## Map3k6 – Mitogen-activated protein kinase kinase kinase 6, Mus musculus

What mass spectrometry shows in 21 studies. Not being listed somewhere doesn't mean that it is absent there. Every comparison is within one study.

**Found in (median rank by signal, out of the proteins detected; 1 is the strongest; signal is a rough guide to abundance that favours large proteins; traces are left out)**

tenocytes: #3000 of 6200 (1 study)
subcutaneous adipose tissue: #3700 of 8700 (1 study)
thoracic aorta: #3800 of 7900 (1 study)
spinal cord macrophages: #4100 of 8400 (1 study)
mini-oocytes: #3600 of 6000 (1 study)
visceral adipose tissue: #4300 of 8700 (1 study)
Hepa 1-6 cells: #4400 of 7800 (1 study)
glomeruli: #5100 of 9700 (1 study)
lung: #5200 of 9100 (3 studies, 3900 to 6500)
brown adipose tissue: #4900 of 7900 (1 study)

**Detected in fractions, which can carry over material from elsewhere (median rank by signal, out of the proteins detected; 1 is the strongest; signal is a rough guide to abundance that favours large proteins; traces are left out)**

striatum, synaptosomes: #1200 of 7800 (1 study)

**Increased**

GATA-2 -77 enhancer mutant vs wild type — FACS-sorted blood progenitor cells from mice — 1.7-fold (n=3)
Elp3 knockout vs control, both DMSO — mouse EPP2 pancreatic cancer cells with doxycycline-induced Cas9 — 1.5-fold (n=5)
Ctu1 knockout vs control, both with 50 nM rapamycin — mouse EPP2 pancreatic cancer cells with doxycycline-induced Cas9 — 1.6-fold (n=5)
Elp3 knockout vs control, both with 50 nM rapamycin — mouse EPP2 pancreatic cancer cells with doxycycline-induced Cas9 — 1.8-fold (n=5)
50 nM rapamycin (40 h) vs DMSO in Ctu1 knockout cells — mouse EPP2 pancreatic cancer cells with doxycycline-induced Cas9 — 1.7-fold (n=5)
50 nM rapamycin (40 h) vs DMSO in Elp3 knockout cells — mouse EPP2 pancreatic cancer cells with doxycycline-induced Cas9 — 1.7-fold (n=5)
CDAHFD vs regular chow — liver of mice — 1.5-fold (n=6)
postnatal day 5 vs day 2 — oocytes isolated from mouse ovaries — 2.6-fold (n=6)
cerulein-induced acute pancreatitis vs sham — pancreas of mice — 2.6-fold (n=6)
14-week-old vs 4-week-old females — sciatic nerve of C57BL/6J mice — 1.5-fold (n=3)

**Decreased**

DSS colitis day 80 vs healthy — decellularized extracellular matrix of colon from mice — 3.3-fold (n=5)
Slc6a6 (TauT) knockout vs wild type — Lin-negative leukemia stem cells sorted from spleens of leukemic mice — 2.1-fold (n=5)
postnatal day 15 vs day 10 — oocytes isolated from mouse ovaries — 2.2-fold (n=6)

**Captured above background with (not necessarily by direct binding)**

C15-TurboID proximity labeling vs 802-TurboID control — streptavidin pull-downs from mouse cells expressing ectromelia virus C15 protein constructs — quantified only in Turbo-C15 (n=5)

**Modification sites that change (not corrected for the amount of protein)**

S958 phosphorylation (Q9WTR2): JAK2 V617F vs wild-type JAK2, both untreated — mouse Ba/F3 pro-B cells expressing JAK2 — quantified only in WT untreated (n=4)